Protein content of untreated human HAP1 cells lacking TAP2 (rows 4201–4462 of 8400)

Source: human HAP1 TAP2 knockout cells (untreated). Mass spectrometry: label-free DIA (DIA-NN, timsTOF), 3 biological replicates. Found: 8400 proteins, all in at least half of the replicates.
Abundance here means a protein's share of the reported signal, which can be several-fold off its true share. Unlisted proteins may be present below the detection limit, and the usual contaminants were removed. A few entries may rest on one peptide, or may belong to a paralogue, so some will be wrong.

rank,gene,protein,amount (ppm)
4201,ANKMY2,Ankyrin repeat and MYND domain-containing protein 2,42
4202,LRSAM1,E3 ubiquitin-protein ligase LRSAM1,42
4203,GALE,UDP-glucose 4-epimerase,42
4204,CYP2S1,Cytochrome P450 2S1,42
4205,TONSL,Tonsoku-like protein,42
4206,DHX40,Probable ATP-dependent RNA helicase DHX40,42
4207,DAB2IP,Disabled homolog 2-interacting protein,42
4208,ERGIC3,Endoplasmic reticulum-Golgi intermediate compartment protein 3,42
4209,IMPA2,Inositol monophosphatase 2,42
4210,STAT2,Signal transducer and activator of transcription 2,42
4211,BIN1,Myc box-dependent-interacting protein 1,42
4212,GABRA5,Gamma-aminobutyric acid receptor subunit alpha-5,42
4213,RBM19,Probable RNA-binding protein 19,42
4214,ELL,RNA polymerase II elongation factor ELL,42
4215,MPST,3-mercaptopyruvate sulfurtransferase,42
4216,TRIM11,E3 ubiquitin-protein ligase TRIM11,42
4217,NDUFB5,"NADH dehydrogenase [ubiquinone] 1 beta subcomplex subunit 5, mitochondrial",42
4218,PLCD1,"1-phosphatidylinositol 4,5-bisphosphate phosphodiesterase delta-1",42
4219,RABEPK,Rab9 effector protein with kelch motifs,42
4220,CTU2,Cytoplasmic tRNA 2-thiolation protein 2,42
4221,PITPNA,Phosphatidylinositol transfer protein alpha isoform,41
4222,ZZEF1,Zinc finger ZZ-type and EF-hand domain-containing protein 1,41
4223,PI4K2A,Phosphatidylinositol 4-kinase type 2-alpha,41
4224,KIF5C,Kinesin heavy chain isoform 5C,41
4225,NSUN4,5-cytosine rRNA methyltransferase NSUN4,41
4226,POLR3C,DNA-directed RNA polymerase III subunit RPC3,41
4227,Q6ZSR9,Uncharacterized protein FLJ45252,41
4228,MAP7D3,MAP7 domain-containing protein 3,41
4229,NEPRO,Nucleolus and neural progenitor protein,41
4230,PIH1D1,PIH1 domain-containing protein 1,41
4231,METTL1,tRNA (guanine-N(7)-)-methyltransferase,41
4232,DERPC,Decreased expression in renal and prostate cancer protein,41
4233,PDE6D,"Retinal rod rhodopsin-sensitive cGMP 3',5'-cyclic phosphodiesterase subunit delta",41
4234,PTER,N-acetyltaurine hydrolase,41
4235,MYO5B,Unconventional myosin-Vb,41
4236,COQ8B,"Atypical kinase COQ8B, mitochondrial",41
4237,FNBP4,Formin-binding protein 4,41
4238,DPH5,Diphthine methyl ester synthase,41
4239,SEC61G,Protein transport protein Sec61 subunit gamma,41
4240,SFSWAP,"Splicing factor, suppressor of white-apricot homolog",41
4241,SRXN1,Sulfiredoxin-1,41
4242,CANT1,Soluble calcium-activated nucleotidase 1,41
4243,MASTL,Serine/threonine-protein kinase greatwall,41
4244,HS2ST1,Heparan sulfate 2-O-sulfotransferase 1,41
4245,COA3,"Cytochrome c oxidase assembly factor 3 homolog, mitochondrial",41
4246,ITGA5,Integrin alpha-5,41
4247,ZNF106,Zinc finger protein 106,41
4248,BAIAP2L1,BAR/IMD domain-containing adapter protein 2-like 1,41
4249,UFSP2,Ufm1-specific protease 2,41
4250,ASL,Argininosuccinate lyase,41
4251,PLEKHA3,Pleckstrin homology domain-containing family A member 3,41
4252,TAX1BP1,Tax1-binding protein 1,41
4253,CYBC1,Cytochrome b-245 chaperone 1,41
4254,MCM3AP,Germinal-center associated nuclear protein,41
4255,METTL9,Protein-L-histidine N-pros-methyltransferase,41
4256,NRBP1,Nuclear receptor-binding protein,41
4257,BBX,HMG box transcription factor BBX,41
4258,XXYLT1,Xyloside xylosyltransferase 1,41
4259,SP3,Transcription factor Sp3,41
4260,CCS,Copper chaperone for superoxide dismutase,41
4261,OSBPL11,Oxysterol-binding protein-related protein 11,41
4262,PKMYT1,Membrane-associated tyrosine- and threonine-specific cdc2-inhibitory kinase,41
4263,RNASEH2B,Ribonuclease H2 subunit B,41
4264,CCDC43,Coiled-coil domain-containing protein 43,41
4265,RAD54B,DNA repair and recombination protein RAD54B,41
4266,RSBN1,Lysine-specific demethylase 9,41
4267,PLXNA1,Plexin-A1,41
4268,ZNF292,Zinc finger protein 292,41
4269,BROX,BRO1 domain-containing protein BROX,41
4270,ISCU,Iron-sulfur cluster assembly enzyme ISCU,41
4271,WDR41,WD repeat-containing protein 41,41
4272,FNBP1,Formin-binding protein 1,41
4273,NR2C2AP,Nuclear receptor 2C2-associated protein,41
4274,PALM,Paralemmin-1,41
4275,DPY19L1,Protein C-mannosyl-transferase DPY19L1,41
4276,SLC25A16,Solute carrier family 25 member 16,41
4277,CEP135,Centrosomal protein of 135 kDa,41
4278,EPN1,Epsin-1,41
4279,WWP2,NEDD4-like E3 ubiquitin-protein ligase WWP2,41
4280,ITPR2,"Inositol 1,4,5-trisphosphate-gated calcium channel ITPR2",41
4281,ITGB5,Integrin beta-5,41
4282,ADAM15,Disintegrin and metalloproteinase domain-containing protein 15,41
4283,PARG,Poly(ADP-ribose) glycohydrolase,41
4284,TGFBRAP1,Transforming growth factor-beta receptor-associated protein 1,41
4285,YEATS2,YEATS domain-containing protein 2,41
4286,STX18,Syntaxin-18,41
4287,SHOC2,Leucine-rich repeat protein SHOC-2,41
4288,FASTKD3,"FAST kinase domain-containing protein 3, mitochondrial",41
4289,COMMD10,COMM domain-containing protein 10,41
4290,LRPAP1,Alpha-2-macroglobulin receptor-associated protein,41
4291,VRK3,Serine/threonine-protein kinase VRK3,41
4292,WDR91,WD repeat-containing protein 91,41
4293,USP4,Ubiquitin carboxyl-terminal hydrolase 4,41
4294,NKIRAS2,NF-kappa-B inhibitor-interacting Ras-like protein 2,41
4295,MB21D2,Nucleotidyltransferase MB21D2,41
4296,FPGS,"Folylpolyglutamate synthase, mitochondrial",41
4297,PFKFB3,"6-phosphofructo-2-kinase/fructose-2,6-bisphosphatase 3",41
4298,SREBF2,Sterol regulatory element-binding protein 2,41
4299,PSTPIP2,Proline-serine-threonine phosphatase-interacting protein 2,41
4300,UFC1,Ubiquitin-fold modifier-conjugating enzyme 1,41
4301,SRP19,Signal recognition particle 19 kDa protein,41
4302,SPIN1,Spindlin-1,41
4303,MIER1,Mesoderm induction early response protein 1,41
4304,FOXP1,Forkhead box protein P1,41
4305,FLVCR1,Choline/ethanolamine transporter FLVCR1,41
4306,PDK3,"[Pyruvate dehydrogenase (acetyl-transferring)] kinase isozyme 3, mitochondrial",41
4307,STX3,Syntaxin-3,40
4308,NUDT19,Acyl-coenzyme A diphosphatase NUDT19,40
4309,ZNF593,Zinc finger protein 593,40
4310,WASH6P,WAS protein family homolog 6,40
4311,RAD51,DNA repair protein RAD51 homolog 1,40
4312,OTUD6B,Deubiquitinase OTUD6B,40
4313,PKP1,Plakophilin-1,40
4314,BLTP3A,Bridge-like lipid transfer protein family member 3A,40
4315,MRFAP1,MORF4 family-associated protein 1,40
4316,COLGALT2,Procollagen galactosyltransferase 2,40
4317,TBC1D10A,TBC1 domain family member 10A,40
4318,PRKAA2,5'-AMP-activated protein kinase catalytic subunit alpha-2,40
4319,CETN2,Centrin-2,40
4320,POLR2D,DNA-directed RNA polymerase II subunit RPB4,40
4321,MCCC1,"Methylcrotonoyl-CoA carboxylase subunit alpha, mitochondrial",40
4322,SPOUT1,28S rRNA (uridine-N(3))-methyltransferase,40
4323,EML2,Echinoderm microtubule-associated protein-like 2,40
4324,NEDD4,E3 ubiquitin-protein ligase NEDD4,40
4325,PLGRKT,Plasminogen receptor (KT),40
4326,IRF2BPL,Probable E3 ubiquitin-protein ligase IRF2BPL,40
4327,ZNF609,Zinc finger protein 609,40
4328,TAF7,Transcription initiation factor TFIID subunit 7,40
4329,DPP8,Dipeptidyl peptidase 8,40
4330,ZNF143,Zinc finger protein 143,40
4331,TIPIN,TIMELESS-interacting protein,40
4332,CCDC134,Coiled-coil domain-containing protein 134,40
4333,ACTR6,Actin-related protein 6,40
4334,FAM120B,Constitutive coactivator of peroxisome proliferator-activated receptor gamma,40
4335,SNF8,Vacuolar-sorting protein SNF8,40
4336,MED15,Mediator of RNA polymerase II transcription subunit 15,40
4337,CAMK2G,Calcium/calmodulin-dependent protein kinase type II subunit gamma,40
4338,VWA8,von Willebrand factor A domain-containing protein 8,40
4339,INPP4A,Inositol polyphosphate-4-phosphatase type I A,40
4340,RMND5A,E3 ubiquitin-protein transferase RMND5A,40
4341,TRAPPC12,Trafficking protein particle complex subunit 12,40
4342,LATS1,Serine/threonine-protein kinase LATS1,40
4343,REPS1,RalBP1-associated Eps domain-containing protein 1,40
4344,RRP36,Ribosomal RNA processing protein 36 homolog,40
4345,NAA30,N-alpha-acetyltransferase 30,40
4346,GSE1,Genetic suppressor element 1,40
4347,CDKN3,Cyclin-dependent kinase inhibitor 3,40
4348,MAPK12,Mitogen-activated protein kinase 12,40
4349,PANK3,Pantothenate kinase 3,40
4350,PKN3,Serine/threonine-protein kinase N3,40
4351,COBLL1,Cordon-bleu protein-like 1,40
4352,HTRA2,"Serine protease HTRA2, mitochondrial",40
4353,ZNHIT6,Box C/D snoRNA protein 1,40
4354,TMF1,TATA element modulatory factor,40
4355,MPV17L2,Mpv17-like protein 2,40
4356,ATXN3,Ataxin-3,40
4357,ANXA1,Annexin A1,40
4358,OS9,Protein OS-9,40
4359,DROSHA,Ribonuclease 3,40
4360,CEP192,Centrosomal protein of 192 kDa,40
4361,QRSL1,"Glutamyl-tRNA(Gln) amidotransferase subunit A, mitochondrial",40
4362,IRAK1,Interleukin-1 receptor-associated kinase 1,40
4363,CENPM,Centromere protein M,40
4364,PTPRG,Receptor-type tyrosine-protein phosphatase gamma,40
4365,TOX4,TOX high mobility group box family member 4,40
4366,ZBTB10,Zinc finger and BTB domain-containing protein 10,40
4367,ELOA3DP,Elongin-A3 member D,40
4368,TRAFD1,TRAF-type zinc finger domain-containing protein 1,40
4369,UNC119,Protein unc-119 homolog A,40
4370,CDKN2AIPNL,CDKN2AIP N-terminal-like protein,40
4371,GSTCD,Glutathione S-transferase C-terminal domain-containing protein,39
4372,RAF1,RAF proto-oncogene serine/threonine-protein kinase,39
4373,ANPEP,Aminopeptidase N,39
4374,AGAP1,"Arf-GAP with GTPase, ANK repeat and PH domain-containing protein 1",39
4375,RBPMS,RNA-binding protein with multiple splicing,39
4376,C11orf68,UPF0696 protein C11orf68,39
4377,MIDEAS,Mitotic deacetylase-associated SANT domain protein,39
4378,RB1CC1,RB1-inducible coiled-coil protein 1,39
4379,PHC3,Polyhomeotic-like protein 3,39
4380,TIMM10,Mitochondrial import inner membrane translocase subunit Tim10,39
4381,NKAP,NF-kappa-B-activating protein,39
4382,CEP41,Centrosomal protein of 41 kDa,39
4383,NFXL1,NF-X1-type zinc finger protein NFXL1,39
4384,HDAC3,Histone deacetylase 3,39
4385,USP1,Ubiquitin carboxyl-terminal hydrolase 1,39
4386,RRP8,Ribosomal RNA-processing protein 8,39
4387,RAPGEF6,Rap guanine nucleotide exchange factor 6,39
4388,TUT1,Speckle targeted PIP5K1A-regulated poly(A) polymerase,39
4389,GRB10,Growth factor receptor-bound protein 10,39
4390,DNTTIP1,Deoxynucleotidyltransferase terminal-interacting protein 1,39
4391,MRPL48,Large ribosomal subunit protein mL48,39
4392,MID1,E3 ubiquitin-protein ligase Midline-1,39
4393,COMMD2,COMM domain-containing protein 2,39
4394,LAMC1,Laminin subunit gamma-1,39
4395,RDH14,Retinol dehydrogenase 14,39
4396,TFAP4,Transcription factor AP-4,39
4397,ANKS3,Ankyrin repeat and SAM domain-containing protein 3,39
4398,CADM4,Cell adhesion molecule 4,39
4399,HOMER1,Homer protein homolog 1,39
4400,AKT2,RAC-beta serine/threonine-protein kinase,39
4401,JADE3,Protein Jade-3,39
4402,MTMR9,Myotubularin-related protein 9,39
4403,ZFYVE16,Zinc finger FYVE domain-containing protein 16,39
4404,CCDC97,Coiled-coil domain-containing protein 97,39
4405,MRPL4,Large ribosomal subunit protein uL4m,39
4406,C1orf174,UPF0688 protein C1orf174,39
4407,EPHB4,Ephrin type-B receptor 4,39
4408,HYCC1,Hyccin,39
4409,AGO1,Protein argonaute-1,39
4410,PAN2,PAN2-PAN3 deadenylation complex catalytic subunit PAN2,39
4411,HSPA12A,Heat shock 70 kDa protein 12A,39
4412,HARS2,"Histidine--tRNA ligase, mitochondrial",39
4413,SREK1,Splicing regulatory glutamine/lysine-rich protein 1,39
4414,HDGFL3,Hepatoma-derived growth factor-related protein 3,39
4415,FTL,Ferritin light chain,39
4416,CTSA,Lysosomal protective protein,39
4417,TMSB15A/TMSB15B,Thymosin beta-15A,39
4418,HNMT,Histamine N-methyltransferase,39
4419,FEM1B,Protein fem-1 homolog B,39
4420,MTF2,Metal-response element-binding transcription factor 2,39
4421,LANCL2,LanC-like protein 2,39
4422,CHUK,Inhibitor of nuclear factor kappa-B kinase subunit alpha,39
4423,MAEA,E3 ubiquitin-protein transferase MAEA,39
4424,GRIPAP1,GRIP1-associated protein 1,39
4425,ABT1,Activator of basal transcription 1,39
4426,TRIM27,Zinc finger protein RFP,39
4427,TMEM192,Transmembrane protein 192,39
4428,SH3BP1,SH3 domain-binding protein 1,39
4429,CENPB,Major centromere autoantigen B,39
4430,COX20,"Cytochrome c oxidase assembly protein COX20, mitochondrial",39
4431,RNF34,E3 ubiquitin-protein ligase RNF34,39
4432,STK38,Serine/threonine-protein kinase 38,39
4433,AP3S2,AP-3 complex subunit sigma-2,39
4434,IFT22,Intraflagellar transport protein 22 homolog,39
4435,MAPRE2,Microtubule-associated protein RP/EB family member 2,39
4436,L3MBTL3,Lethal(3)malignant brain tumor-like protein 3,39
4437,STK11IP,Serine/threonine-protein kinase 11-interacting protein,39
4438,GFOD1,Glucose-fructose oxidoreductase domain-containing protein 1,39
4439,HERC1,Probable E3 ubiquitin-protein ligase HERC1,39
4440,PCCB,"Propionyl-CoA carboxylase beta chain, mitochondrial",38
4441,SUV39H2,Histone-lysine N-methyltransferase SUV39H2,38
4442,POMP,Proteasome maturation protein,38
4443,CACTIN,Splicing factor Cactin,38
4444,NDUFB9,NADH dehydrogenase [ubiquinone] 1 beta subcomplex subunit 9,38
4445,DLGAP4,Disks large-associated protein 4,38
4446,TBC1D17,TBC1 domain family member 17,38
4447,FDX1,"Adrenodoxin, mitochondrial",38
4448,ATP1A3,Sodium/potassium-transporting ATPase subunit alpha-3,38
4449,GPAT3,Glycerol-3-phosphate acyltransferase 3,38
4450,THAP4,Peroxynitrite isomerase THAP4,38
4451,MYO18A,Unconventional myosin-XVIIIa,38
4452,RCOR3,REST corepressor 3,38
4453,ANAPC2,Anaphase-promoting complex subunit 2,38
4454,TXNL4B,Thioredoxin-like protein 4B,38
4455,SGCE,Epsilon-sarcoglycan,38
4456,PTGR2,Prostaglandin reductase 2,38
4457,ZNF592,Zinc finger protein 592,38
4458,SPEN,Msx2-interacting protein,38
4459,ATP6V0A2,V-type proton ATPase 116 kDa subunit a 2,38
4460,IFT172,Intraflagellar transport protein 172 homolog,38
4461,Mgu,Uroporphyrinogen-III synthase,38
4462,CCDC106,Coiled-coil domain-containing protein 106,38